# Oryza sativa OSJNBb0024N19.9 – Nitrate transporter, putative

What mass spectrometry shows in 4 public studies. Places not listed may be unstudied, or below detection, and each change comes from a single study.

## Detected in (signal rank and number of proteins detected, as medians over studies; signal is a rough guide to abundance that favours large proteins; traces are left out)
- seed: #2100 of 6000 (1 study)
- leaf: #2700 of 7800 (3 studies, 1900 to 5700)

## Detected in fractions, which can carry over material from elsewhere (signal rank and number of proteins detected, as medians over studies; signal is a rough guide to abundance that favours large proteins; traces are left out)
- leaf, plasma membrane: #150 of 2000 (1 study)